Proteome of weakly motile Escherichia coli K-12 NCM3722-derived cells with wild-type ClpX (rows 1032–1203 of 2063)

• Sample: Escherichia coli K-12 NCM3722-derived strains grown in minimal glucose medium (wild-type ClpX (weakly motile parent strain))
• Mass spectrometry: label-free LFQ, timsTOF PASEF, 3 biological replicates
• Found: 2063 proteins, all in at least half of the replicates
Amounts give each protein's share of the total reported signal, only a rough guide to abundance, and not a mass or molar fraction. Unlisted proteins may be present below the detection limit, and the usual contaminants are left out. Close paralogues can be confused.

{"gene": "AA953_RS17935(yfaY)", "protein id": "WP_000921621.1", "name": "competence/damage-inducible protein A", "abundance (ppm)": 110}
{"gene": "dxr", "protein id": "P45568", "name": "1-deoxy-D-xylulose 5-phosphate reductoisomerase", "abundance (ppm)": 110}
{"gene": "poxB", "protein id": "P07003", "name": "Pyruvate dehydrogenase [ubiquinone]", "abundance (ppm)": 110}
{"gene": "AA953_RS00800(glgB)", "protein id": "WP_001283723.1", "name": "glycogen-branching enzyme", "abundance (ppm)": 110}
{"gene": "AA953_RS10285(bioD)", "protein id": "WP_000044843.1", "name": "dethiobiotin synthase", "abundance (ppm)": 110}
{"gene": "AA953_RS00420(yhfA)", "protein id": "WP_001148908.1", "name": "OsmC family protein", "abundance (ppm)": 110}
{"gene": "tamB", "protein id": "P39321", "name": "Translocation and assembly module subunit TamB", "abundance (ppm)": 100}
{"gene": "mscK", "protein id": "P77338", "name": "Mechanosensitive channel MscK", "abundance (ppm)": 100}
{"gene": "AA953_RS08220(queC)", "protein id": "WP_000817220.1", "name": "7-cyano-7-deazaguanine synthase", "abundance (ppm)": 100}
{"gene": "ilvI", "protein id": "P00893", "name": "Acetolactate synthase isozyme 3 large subunit", "abundance (ppm)": 100}
{"gene": "AA953_RS16800(plaP)", "protein id": "WP_000019197.1", "name": "putrescine/spermidine ABC transporter", "abundance (ppm)": 100}
{"gene": "AA953_RS05180(lptF)", "protein id": "WP_000584114.1", "name": "LPS export ABC transporter permease LptF", "abundance (ppm)": 100}
{"gene": "rlpA", "protein id": "P10100", "name": "Endolytic peptidoglycan transglycosylase RlpA", "abundance (ppm)": 100}
{"gene": "yddB", "protein id": "P31827", "name": "Uncharacterized protein YddB", "abundance (ppm)": 100}
{"gene": "AA953_RS19505(glnB)", "protein id": "WP_000717694.1", "name": "transcriptional regulator", "abundance (ppm)": 100}
{"gene": "AA953_RS04065(zur)", "protein id": "WP_001295691.1", "name": "transcriptional repressor", "abundance (ppm)": 100}
{"gene": "argT", "protein id": "P09551", "name": "Lysine/arginine/ornithine-binding periplasmic protein", "abundance (ppm)": 100}
{"gene": "AA953_RS15705(fadD)", "protein id": "WP_001295492.1", "name": "long-chain-fatty-acid--CoA ligase", "abundance (ppm)": 100}
{"gene": "mioC", "protein id": "P03817", "name": "Protein MioC", "abundance (ppm)": 100}
{"gene": "AA953_RS01455(bisC)", "protein id": "WP_048657303.1", "name": "trimethylamine N-oxide reductase I catalytic subunit", "abundance (ppm)": 100}
{"gene": "menI", "protein id": "P77781", "name": "1,4-dihydroxy-2-naphthoyl-CoA hydrolase", "abundance (ppm)": 100}
{"gene": "AA953_RS18135(nuoA)", "protein id": "WP_000062997.1", "name": "NADH-quinone oxidoreductase subunit A", "abundance (ppm)": 100}
{"gene": "AA953_RS03015(hemG)", "protein id": "WP_000853959.1", "name": "protoporphyrinogen oxidase", "abundance (ppm)": 100}
{"gene": "AA953_RS19610(rseB)", "protein id": "WP_000812053.1", "name": "sigma-E factor regulatory protein RseB", "abundance (ppm)": 100}
{"gene": "AA953_RS13645(azoR)", "protein id": "WP_000048950.1", "name": "FMN-dependent NADH-azoreductase", "abundance (ppm)": 100}
{"gene": "AA953_RS01755(lldD)", "protein id": "WP_000586962.1", "name": "alpha-hydroxy-acid oxidizing enzyme", "abundance (ppm)": 100}
{"gene": "AA953_RS22175(mug)", "protein id": "WP_000228937.1", "name": "mismatch-specific DNA-glycosylase", "abundance (ppm)": 100}
{"gene": "AA953_RS12745(oppD)", "protein id": "WP_000110945.1", "name": "peptide ABC transporter ATP-binding protein", "abundance (ppm)": 100}
{"gene": "ysgA", "protein id": "P56262", "name": "Putative carboxymethylenebutenolidase", "abundance (ppm)": 100}
{"gene": "fadA", "protein id": "P21151", "name": "3-ketoacyl-CoA thiolase FadA", "abundance (ppm)": 99}
{"gene": "tsaB", "protein id": "P76256", "name": "tRNA threonylcarbamoyladenosine biosynthesis protein TsaB", "abundance (ppm)": 99}
{"gene": "msrC", "protein id": "P76270", "name": "Free methionine-R-sulfoxide reductase", "abundance (ppm)": 99}
{"gene": "yjjJ", "protein id": "P39410", "name": "Toxin YjjJ", "abundance (ppm)": 98}
{"gene": "AA953_RS02070(adeD)", "protein id": "WP_001065718.1", "name": "adenine deaminase", "abundance (ppm)": 98}
{"gene": "AA953_RS22000(ygiB)", "protein id": "WP_000831543.1", "name": "hypothetical protein", "abundance (ppm)": 98}
{"gene": "AA953_RS04975(msrA)", "protein id": "WP_001295196.1", "name": "peptide-methionine (S)-S-oxide reductase", "abundance (ppm)": 98}
{"gene": "sbcC", "protein id": "P13458", "name": "Nuclease SbcCD subunit C", "abundance (ppm)": 98}
{"gene": "AA953_RS09795(nadA)", "protein id": "WP_000115290.1", "name": "quinolinate synthase A", "abundance (ppm)": 98}
{"gene": "AA953_RS06120(rihC)", "protein id": "WP_001239142.1", "name": "non-specific ribonucleoside hydrolase RihC", "abundance (ppm)": 98}
{"gene": "glnQ", "protein id": "P10346", "name": "Glutamine transport ATP-binding protein GlnQ", "abundance (ppm)": 97}
{"gene": "pqiB", "protein id": "P43671", "name": "Intermembrane transport protein PqiB", "abundance (ppm)": 97}
{"gene": "yaiL", "protein id": "P51024", "name": "Uncharacterized protein YaiL", "abundance (ppm)": 97}
{"gene": "dnaX", "protein id": "P06710", "name": "DNA polymerase III subunit tau", "abundance (ppm)": 96}
{"gene": "AA953_RS20745(sdaC)", "protein id": "WP_000450476.1", "name": "Hypothetical protein c3363", "abundance (ppm)": 96}
{"gene": "yiaD", "protein id": "P37665", "name": "Probable lipoprotein YiaD", "abundance (ppm)": 96}
{"gene": "AA953_RS17055(baeR)", "protein id": "WP_000137877.1", "name": "DNA-binding response regulator", "abundance (ppm)": 95}
{"gene": "mtlA", "protein id": "P00550", "name": "PTS system mannitol-specific EIICBA component", "abundance (ppm)": 95}
{"gene": "AA953_RS06725(hrpB)", "protein id": "WP_000938610.1", "name": "RNA helicase", "abundance (ppm)": 95}
{"gene": "AA953_RS19350(sseB)", "protein id": "WP_001295479.1", "name": "enhanced serine sensitivity protein SseB", "abundance (ppm)": 95}
{"gene": "AA953_RS06490(yacG)", "protein id": "WP_000005042.1", "name": "DNA gyrase inhibitor YacG", "abundance (ppm)": 95}
{"gene": "AA953_RS07755(frmB)", "protein id": "WP_000419081.1", "name": "S-formylglutathione hydrolase FrmB", "abundance (ppm)": 94}
{"gene": "flu", "protein id": "P39180", "name": "Antigen 43", "abundance (ppm)": 94}
{"gene": "bcsB", "protein id": "P37652", "name": "Cyclic di-GMP-binding protein", "abundance (ppm)": 94}
{"gene": "AA953_RS19865(ratA)", "protein id": "WP_000600189.1", "name": "ubiquinone-binding protein", "abundance (ppm)": 94}
{"gene": "AA953_RS08025(yajC)", "protein id": "WP_000007629.1", "name": "preprotein translocase subunit YajC", "abundance (ppm)": 94}
{"gene": "gsiA", "protein id": "P75796", "name": "Glutathione import ATP-binding protein GsiA", "abundance (ppm)": 94}
{"gene": "AA953_RS11970(tmk)", "protein id": "WP_001257000.1", "name": "thymidylate kinase", "abundance (ppm)": 94}
{"gene": "ubiF", "protein id": "P75728", "name": "3-demethoxyubiquinol 3-hydroxylase", "abundance (ppm)": 94}
{"gene": "mukE", "protein id": "P22524", "name": "Chromosome partition protein MukE", "abundance (ppm)": 94}
{"gene": "sapA", "protein id": "Q47622", "name": "Probable ABC transporter periplasmic-binding protein SapA", "abundance (ppm)": 94}
{"gene": "AA953_RS04540(yjdC)", "protein id": "WP_001188520.1", "name": "transcriptional regulator", "abundance (ppm)": 93}
{"gene": "hmp", "protein id": "P24232", "name": "Flavohemoprotein", "abundance (ppm)": 93}
{"gene": "yhdP", "protein id": "P46474", "name": "Intermembrane phospholipid transporter YhdP", "abundance (ppm)": 93}
{"gene": "AA953_RS03635(murI)", "protein id": "WP_001301274.1", "name": "glutamate racemase", "abundance (ppm)": 93}
{"gene": "AA953_RS22110(ygiM)", "protein id": "WP_001125331.1", "name": "hypothetical protein Q609_ECAC01616G0005", "abundance (ppm)": 93}
{"gene": "ubiH", "protein id": "P25534", "name": "2-octaprenyl-6-methoxyphenol hydroxylase", "abundance (ppm)": 93}
{"gene": "AA953_RS06895(lpxB)", "protein id": "WP_000139654.1", "name": "lipid-A-disaccharide synthase", "abundance (ppm)": 93}
{"gene": "AA953_RS16600(mtfA)", "protein id": "WP_001302302.1", "name": "protein MtfA", "abundance (ppm)": 93}
{"gene": "AA953_RS11725(opgH)", "protein id": "WP_001299041.1", "name": "glucan biosynthesis protein H", "abundance (ppm)": 93}
{"gene": "AA953_RS22365(yhaJ)", "protein id": "WP_001041009.1", "name": "LysR family transcriptional regulator", "abundance (ppm)": 92}
{"gene": "metC", "protein id": "P06721", "name": "Cystathionine beta-lyase MetC", "abundance (ppm)": 92}
{"gene": "AA953_RS05930(trpR)", "protein id": "WP_000068679.1", "name": "Trp operon repressor", "abundance (ppm)": 92}
{"gene": "yajO", "protein id": "P77735", "name": "1-deoxyxylulose-5-phosphate synthase YajO", "abundance (ppm)": 92}
{"gene": "tehB", "protein id": "P25397", "name": "Tellurite methyltransferase", "abundance (ppm)": 92}
{"gene": "galT", "protein id": "P09148", "name": "Galactose-1-phosphate uridylyltransferase", "abundance (ppm)": 92}
{"gene": "AA953_RS06550(pdhR)", "protein id": "WP_000331776.1", "name": "transcriptional regulator PdhR", "abundance (ppm)": 92}
{"gene": "AA953_RS03420(glpK)", "protein id": "WP_000136788.1", "name": "glycerol kinase", "abundance (ppm)": 91}
{"gene": "AA953_RS21330(zapA)", "protein id": "WP_001276008.1", "name": "cell division protein ZapA", "abundance (ppm)": 91}
{"gene": "nadR", "protein id": "P27278", "name": "Trifunctional NAD biosynthesis/regulator protein NadR", "abundance (ppm)": 90}
{"gene": "ydcF", "protein id": "P34209", "name": "Protein YdcF", "abundance (ppm)": 90}
{"gene": "waaU", "protein id": "P27242", "name": "Putative lipopolysaccharide heptosyltransferase 4", "abundance (ppm)": 90}
{"gene": "AA953_RS08990(fepB)", "protein id": "WP_001234311.1", "name": "ferrienterobactin-binding periplasmic protein", "abundance (ppm)": 90}
{"gene": "recJ", "protein id": "P21893", "name": "Single-stranded-DNA-specific exonuclease RecJ", "abundance (ppm)": 90}
{"gene": "AA953_RS01895(waaA)", "protein id": "WP_000891564.1", "name": "3-deoxy-D-manno-octulosonic acid transferase, partial", "abundance (ppm)": 90}
{"gene": "AA953_RS20820(csdE)", "protein id": "WP_000184261.1", "name": "sulfur acceptor protein CsdE", "abundance (ppm)": 90}
{"gene": "AA953_RS10730(artP)", "protein id": "WP_048657307.1", "name": "arginine ABC transporter ATP-binding protein", "abundance (ppm)": 90}
{"gene": "AA953_RS05750(dnaC)", "protein id": "WP_000799911.1", "name": "DNA replication protein DnaC", "abundance (ppm)": 90}
{"gene": "AA953_RS12850(yciO)", "protein id": "WP_001295575.1", "name": "RNA binding protein", "abundance (ppm)": 90}
{"gene": "AA953_RS09640(sdhC)", "protein id": "WP_000263347.1", "name": "succinate dehydrogenase cytochrome b556 large membrane subunit", "abundance (ppm)": 90}
{"gene": "AA953_RS22775(ibaG)", "protein id": "WP_000429656.1", "name": "acid stress protein IbaG", "abundance (ppm)": 89}
{"gene": "AA953_RS22570(yraP)", "protein id": "WP_000646033.1", "name": "BON domain-containing protein", "abundance (ppm)": 89}
{"gene": "hisI", "protein id": "P06989", "name": "Histidine biosynthesis bifunctional protein HisIE", "abundance (ppm)": 89}
{"gene": "AA953_RS07860(ampH)", "protein id": "WP_000830741.1", "name": "beta-lactam-binding protein", "abundance (ppm)": 89}
{"gene": "msyB", "protein id": "P25738", "name": "Acidic protein MsyB", "abundance (ppm)": 88}
{"gene": "AA953_RS13745(ydcL)", "protein id": "WP_001261013.1", "name": "lipoprotein", "abundance (ppm)": 88}
{"gene": "tsr", "protein id": "P02942", "name": "Methyl-accepting chemotaxis protein I", "abundance (ppm)": 88}
{"gene": "AA953_RS12885(yciN)", "protein id": "WP_001031530.1", "name": "DUF2498 protein YciN", "abundance (ppm)": 87}
{"gene": "AA953_RS15845(htpX)", "protein id": "WP_000984520.1", "name": "protease HtpX", "abundance (ppm)": 87}
{"gene": "ebgR", "protein id": "P06846", "name": "HTH-type transcriptional regulator EbgR", "abundance (ppm)": 87}
{"gene": "AA953_RS07980(sbcD)", "protein id": "WP_001221319.1", "name": "exonuclease sbcCD subunit D", "abundance (ppm)": 87}
{"gene": "AA953_RS23130(dusB)", "protein id": "WP_001219652.1", "name": "tRNA-dihydrouridine synthase B", "abundance (ppm)": 86}
{"gene": "glrR", "protein id": "P0AFU4", "name": "Transcriptional regulatory protein GlrR", "abundance (ppm)": 86}
{"gene": "AA953_RS00315(bfr)", "protein id": "WP_000675504.1", "name": "bacterioferritin", "abundance (ppm)": 86}
{"gene": "ydhF", "protein id": "P76187", "name": "Oxidoreductase YdhF", "abundance (ppm)": 86}
{"gene": "AA953_RS19380(iscA)", "protein id": "WP_000028953.1", "name": "iron-binding protein", "abundance (ppm)": 86}
{"gene": "waaG", "protein id": "P25740", "name": "Lipopolysaccharide glucosyltransferase WaaG", "abundance (ppm)": 86}
{"gene": "lasT", "protein id": "P37005", "name": "Uncharacterized tRNA/rRNA methyltransferase LasT", "abundance (ppm)": 85}
{"gene": "AA953_RS06405(ftsI)", "protein id": "WP_000642196.1", "name": "cell division protein FtsI", "abundance (ppm)": 85}
{"gene": "AA953_RS19210(yfgD)", "protein id": "WP_000166446.1", "name": "oxidoreductase", "abundance (ppm)": 85}
{"gene": "AA953_RS21280(yqfB)", "protein id": "WP_001182957.1", "name": "ASCH domain-containing protein", "abundance (ppm)": 85}
{"gene": "AA953_RS10435(rlmF)", "protein id": "WP_001295299.1", "name": "23S rRNA methyltransferase", "abundance (ppm)": 85}
{"gene": "AA953_RS16125(cheY)", "protein id": "WP_000763867.1", "name": "chemotaxis protein CheY", "abundance (ppm)": 85}
{"gene": "AA953_RS17695(napA)", "protein id": "WP_000778061.1", "name": "ferredoxin-type protein essential for electron transfer from ubiquinol to periplasmic nitrate reductase (NapAB)", "abundance (ppm)": 84}
{"gene": "AA953_RS11410(gnsA)", "protein id": "WP_001019197.1", "name": "protein GnsA", "abundance (ppm)": 84}
{"gene": "AA953_RS12120(pepT)", "protein id": "WP_000359434.1", "name": "peptidase T", "abundance (ppm)": 84}
{"gene": "AA953_RS20290(srlQ(gutQ))", "protein id": "WP_001287420.1", "name": "arabinose 5-phosphate isomerase GutQ", "abundance (ppm)": 84}
{"gene": "AA953_RS01680(yibF)", "protein id": "WP_000779792.1", "name": "glutathione S-transferase", "abundance (ppm)": 84}
{"gene": "ynjE", "protein id": "P78067", "name": "Thiosulfate sulfurtransferase YnjE", "abundance (ppm)": 84}
{"gene": "AA953_RS16550(hchA)", "protein id": "WP_000218212.1", "name": "Molecular chaperone Hsp31 and glyoxalase 3", "abundance (ppm)": 84}
{"gene": "ldcA", "protein id": "P76008", "name": "Murein tetrapeptide carboxypeptidase", "abundance (ppm)": 84}
{"gene": "proW", "protein id": "P14176", "name": "Glycine betaine/proline betaine transport system permease protein ProW", "abundance (ppm)": 84}
{"gene": "AA953_RS09240(lptE)", "protein id": "WP_001269673.1", "name": "lipoprotein B family protein, partial", "abundance (ppm)": 83}
{"gene": "AA953_RS15740(pabB)", "protein id": "WP_000855022.1", "name": "aminodeoxychorismate synthase component I", "abundance (ppm)": 83}
{"gene": "AA953_RS01480(cspA)", "protein id": "WP_000014594.1", "name": "cold-shock protein", "abundance (ppm)": 83}
{"gene": "AA953_RS03455(ftsN)", "protein id": "WP_001325202.1", "name": "cell division protein FtsN", "abundance (ppm)": 83}
{"gene": "AA953_RS20470(nlpD)", "protein id": "WP_001272592.1", "name": "lipoprotein NlpD", "abundance (ppm)": 83}
{"gene": "speC", "protein id": "P21169", "name": "Constitutive ornithine decarboxylase", "abundance (ppm)": 82}
{"gene": "AA953_RS16670(cobT)", "protein id": "WP_001166160.1", "name": "nicotinate-nucleotide--dimethylbenzimidazole phosphoribosyltransferase", "abundance (ppm)": 82}
{"gene": "AA953_RS20955(aas)", "protein id": "WP_000899054.1", "name": "acyl-[ACP]--phospholipid O-acyltransferase", "abundance (ppm)": 82}
{"gene": "AA953_RS22825(lptA)", "protein id": "WP_000669785.1", "name": "lipopolysaccharide transporter", "abundance (ppm)": 82}
{"gene": "holC", "protein id": "P28905", "name": "DNA polymerase III subunit chi", "abundance (ppm)": 82}
{"gene": "yghU", "protein id": "Q46845", "name": "Disulfide-bond oxidoreductase YghU", "abundance (ppm)": 81}
{"gene": "AA953_RS22190(yqjI)", "protein id": "WP_000018003.1", "name": "transcriptional regulator", "abundance (ppm)": 81}
{"gene": "ybiV", "protein id": "P75792", "name": "Sugar phosphatase YbiV", "abundance (ppm)": 81}
{"gene": "yhiI", "protein id": "P37626", "name": "Uncharacterized protein YhiI", "abundance (ppm)": 81}
{"gene": "AA953_RS12005(lpoB)", "protein id": "WP_000164439.1", "name": "penicillin-binding protein activator LpoB", "abundance (ppm)": 80}
{"gene": "AA953_RS03405(uspD)", "protein id": "WP_000323556.1", "name": "universal stress protein D", "abundance (ppm)": 80}
{"gene": "ucpA", "protein id": "P37440", "name": "Oxidoreductase UcpA", "abundance (ppm)": 80}
{"gene": "AA953_RS00785(glgA)", "protein id": "WP_001197646.1", "name": "glycogen synthase", "abundance (ppm)": 80}
{"gene": "AA953_RS15700(rnd)", "protein id": "WP_001307844.1", "name": "ribonuclease D", "abundance (ppm)": 79}
{"gene": "AA953_RS04385(yjdM)", "protein id": "WP_001300891.1", "name": "protein PhnA", "abundance (ppm)": 79}
{"gene": "AA953_RS06245(pdxA)", "protein id": "WP_000241277.1", "name": "4-hydroxythreonine-4-phosphate dehydrogenase", "abundance (ppm)": 79}
{"gene": "loiP", "protein id": "P25894", "name": "Metalloprotease LoiP", "abundance (ppm)": 79}
{"gene": "AA953_RS11250(mgsA)", "protein id": "WP_000424181.1", "name": "methylglyoxal synthase", "abundance (ppm)": 79}
{"gene": "AA953_RS02590(hdfR)", "protein id": "WP_000379245.1", "name": "transcriptional regulator", "abundance (ppm)": 79}
{"gene": "AA953_RS08080(thiL)", "protein id": "WP_000742109.1", "name": "thiamine-monophosphate kinase", "abundance (ppm)": 79}
{"gene": "yiiS", "protein id": "P32162", "name": "UPF0381 protein YiiS", "abundance (ppm)": 79}
{"gene": "AA953_RS18320(mnmC)", "protein id": "WP_000683799.1", "name": "tRNA U-34 5-methylaminomethyl-2-thiouridine biosynthesis protein MnmC", "abundance (ppm)": 79}
{"gene": "AA953_RS04995(ytfP)", "protein id": "WP_001219160.1", "name": "gamma-glutamylcyclotransferase YtfP", "abundance (ppm)": 79}
{"gene": "AA953_RS17500(fruK)", "protein id": "WP_000091263.1", "name": "1-phosphofructokinase", "abundance (ppm)": 78}
{"gene": "AA953_RS21935(ygiW)", "protein id": "WP_000712658.1", "name": "hydrogen peroxide and cadmium resistance periplasmic protein", "abundance (ppm)": 78}
{"gene": "AA953_RS19870(smpB)", "protein id": "WP_000162574.1", "name": "SsrA-binding protein", "abundance (ppm)": 78}
{"gene": "pxpC", "protein id": "P75745", "name": "5-oxoprolinase subunit C", "abundance (ppm)": 78}
{"gene": "AA953_RS03215(yiiD)", "protein id": "WP_001297068.1", "name": "GNAT family N-acetyltransferase", "abundance (ppm)": 78}
{"gene": "cydC", "protein id": "P23886", "name": "Glutathione/L-cysteine transport system ATP-binding/permease protein CydC", "abundance (ppm)": 78}
{"gene": "AA953_RS20410(fhlA)", "protein id": "WP_001301332.1", "name": "formate hydrogenlyase transcriptional activator", "abundance (ppm)": 78}
{"gene": "cydD", "protein id": "P29018", "name": "Glutathione/L-cysteine transport system ATP-binding/permease protein CydD", "abundance (ppm)": 78}
{"gene": "AA953_RS19105(ypfJ)", "protein id": "WP_001267498.1", "name": "hypothetical protein", "abundance (ppm)": 78}
{"gene": "ygiQ", "protein id": "Q46861", "name": "UPF0313 protein YgiQ", "abundance (ppm)": 77}
{"gene": "AA953_RS02395(pstB)", "protein id": "WP_000063125.1", "name": "phosphate ABC transporter ATP-binding protein", "abundance (ppm)": 77}
{"gene": "entA", "protein id": "P15047", "name": "2,3-dihydro-2,3-dihydroxybenzoate dehydrogenase", "abundance (ppm)": 77}
{"gene": "AA953_RS19855(bamE)", "protein id": "WP_001203437.1", "name": "membrane biogenesis protein", "abundance (ppm)": 77}
{"gene": "eutL", "protein id": "P76541", "name": "Bacterial microcompartment shell protein EutL", "abundance (ppm)": 77}
{"gene": "sad", "protein id": "P76149", "name": "Succinate semialdehyde dehydrogenase [NAD(P)+] Sad", "abundance (ppm)": 77}
{"gene": "AA953_RS19055(nudK)", "protein id": "WP_001300814.1", "name": "GDP-mannose pyrophosphatase NudK", "abundance (ppm)": 76}
{"gene": "AA953_RS14840(anmK)", "protein id": "WP_000835039.1", "name": "anhydro-N-acetylmuramic acid kinase", "abundance (ppm)": 76}
{"gene": "AA953_RS12480(treA)", "protein id": "WP_000841714.1", "name": "periplasmic trehalase", "abundance (ppm)": 76}
{"gene": "ispA", "protein id": "P22939", "name": "Farnesyl diphosphate synthase", "abundance (ppm)": 76}
{"gene": "yadG", "protein id": "P36879", "name": "Uncharacterized ABC transporter ATP-binding protein YadG", "abundance (ppm)": 76}
{"gene": "fhuC", "protein id": "P07821", "name": "Iron(3+)-hydroxamate import ATP-binding protein FhuC", "abundance (ppm)": 76}
{"gene": "AA953_RS10850(aat)", "protein id": "WP_001241678.1", "name": "leucyl/phenylalanyl-tRNA--protein transferase", "abundance (ppm)": 75}
{"gene": "AA953_RS16050(yecD)", "protein id": "WP_000891621.1", "name": "isochorismatase", "abundance (ppm)": 75}